Gallus gallus Ovotransferrin (P02789)

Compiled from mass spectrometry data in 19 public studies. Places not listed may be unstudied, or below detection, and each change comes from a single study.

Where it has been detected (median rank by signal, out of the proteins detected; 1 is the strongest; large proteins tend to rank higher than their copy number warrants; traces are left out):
bursa of Fabricius (Gallus gallus with Reticuloendotheliosis virus)  rank 19 of 5600 (1 study)
blood plasma  rank 7 of 410 (2 studies, 6 to 8)
eggshell  rank 6 of 95 (1 study)
blood serum  rank 5 of 29 (1 study)
egg vitelline membrane  rank 13 of 120 (1 study)
midbrain  rank 91 of 5800 (1 study)
brain  rank 140 of 6300 (1 study)
egg tooth  rank 93 of 1400 (1 study)
upper beak epithelium  rank 120 of 1500 (1 study)
liver  rank 370 of 5300 (1 study)
breast muscle  rank 150 of 840 (2 studies, 85 to 220)
DT40 cells  rank 1900 of 5100 (2 studies, 540 to 3200)

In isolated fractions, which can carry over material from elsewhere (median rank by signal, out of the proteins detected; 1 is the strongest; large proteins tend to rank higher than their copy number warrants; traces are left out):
wastewater, soluble fraction (Homo sapiens with Sus scrofa with Gallus gallus with Bos taurus with Rattus norvegicus with Mus musculus)  rank 19 of 620 (1 study)
egg yolk, extracellular vesicles  rank 40 of 290 (2 studies, 17 to 64)
pectoralis major muscle, sarcoplasmic reticulum  rank 260 of 1700 (1 study)

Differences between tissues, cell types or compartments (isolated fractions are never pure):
migrasomes (collagen) vs cell body — Gallus gallus embryo cells — 3.1× higher (n=3)
migrasomes (trypsin) vs cell body — Gallus gallus embryo cells — 3.4× higher (n=2)